Proteins in leaves of the cassava-mosaic-susceptible cultivar Rayong 11 three weeks after Sri Lankan cassava mosaic virus inoculation

Leaves of cassava (Manihot esculenta) cultivar Rayong 11, which is susceptible to cassava mosaic disease, were sampled 21 days after inoculation with Sri Lankan cassava mosaic virus. This begomovirus causes mosaic leaf symptoms and is thought to disrupt photosynthesis and respiration. Proteins were measured by label-free LC-MS/MS.

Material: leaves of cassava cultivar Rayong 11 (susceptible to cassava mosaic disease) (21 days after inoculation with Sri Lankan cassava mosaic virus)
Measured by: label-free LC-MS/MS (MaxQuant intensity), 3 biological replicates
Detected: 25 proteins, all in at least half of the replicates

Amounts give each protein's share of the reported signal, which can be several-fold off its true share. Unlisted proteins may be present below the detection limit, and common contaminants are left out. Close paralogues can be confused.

| gene name | description | share (%) | found in |
| --- | --- | --- | --- |
| rbcS | Multifunctional fusion protein | 15 | 3/3 |
| MANES_01G069400 | Histone H4 | 15 | 3/3 |
| atpA | ATP synthase subunit alpha, chloroplastic | 7.7 | 3/3 |
| MANES_06G025200 | Histone H2B | 7.1 | 3/3 |
| MANES_08G118900 | Histone H2A | 5.3 | 3/3 |
| rbcL | Ribulose bisphosphate carboxylase large chain | 3.6 | 3/3 |
| atpB | ATP synthase subunit beta, chloroplastic | 2.7 | 3/3 |
| MANES_14G166500 | Non-specific lipid-transfer protein | 2.2 | 3/3 |
| MANES_18G005700 | Uncharacterized protein | 2.1 | 2/3 |
| MANES_17G066700 | Chlorophyll a-b binding protein, chloroplastic | 1.9 | 3/3 |
| MANES_16G056000 | Photosystem I reaction center subunit III | 1.7 | 3/3 |
| MANES_10G117300 | Heat shock 70 kDa protein, mitochondrial | 1.6 | 3/3 |
| MANES_12G097200 | Oxygen-evolving enhancer protein 1 | 1.5 | 3/3 |
| MANES_06G168200 | Histone H3 | 1.4 | 3/3 |
| MANES_04G096300 | Glyceraldehyde-3-phosphate dehydrogenase | 1.4 | 3/3 |
| MANES_11G149300 | RuBisCO large subunit-binding protein subunit alpha | 1.2 | 3/3 |
| MANES_12G015500 | Glyceraldehyde-3-phosphate dehydrogenase | 1.1 | 3/3 |
| MANES_10G149100 | Lipoxygenase | 1.1 | 3/3 |
| HNL | (S)-hydroxynitrile lyase | 0.87 | 3/3 |
| MANES_08G091700 | Chlorophyll a-b binding protein, chloroplastic | 0.85 | 3/3 |
| MANES_04G083800 | Fructose-bisphosphate aldolase | 0.72 | 3/3 |
| MANES_13G106300 | Tubulin alpha chain | 0.71 | 3/3 |
| MANES_02G143000 | Photosystem I reaction center subunit II, chloroplastic | 0.64 | 3/3 |
| MANES_02G089900 | PsbP C-terminal domain-containing protein | 0.62 | 3/3 |
| MANES_03G086700 | RuBisCO large subunit-binding protein subunit beta | 0.37 | 2/3 |

Photosynthetic proteins lead the list: both RuBisCO subunits, chloroplast ATP synthase alpha and beta, chlorophyll a-b binding proteins, photosystem I subunits and the oxygen-evolving enhancer protein. Core histones are also prominent. (S)-hydroxynitrile lyase, the enzyme that releases hydrogen cyanide from acetone cyanohydrin during cyanogenesis in cassava leaves, is detected as well.